Title: TTLL12 Tubulin tyrosine ligase like 12, Gallus gallus [A0A8V0YBT4]

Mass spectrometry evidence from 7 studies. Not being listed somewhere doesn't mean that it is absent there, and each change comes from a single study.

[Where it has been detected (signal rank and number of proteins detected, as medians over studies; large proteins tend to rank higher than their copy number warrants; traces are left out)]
  midbrain	no. 950 of 5800 (1 study)
  chondrogenic micromass culture	no. 1200 of 5900 (1 study)
  DT40 cells	no. 1200 of 5100 (2 studies, 640 to 1700)
  brain	no. 2000 of 6300 (1 study)
  bursa of Fabricius (Gallus gallus with Reticuloendotheliosis virus)	no. 2300 of 5600 (1 study)
  liver	no. 3300 of 5300 (1 study)

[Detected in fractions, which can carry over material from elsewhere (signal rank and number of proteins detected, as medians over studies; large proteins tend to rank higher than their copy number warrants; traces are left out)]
  DT40 cells, chromatin	no. 760 of 4200 (1 study)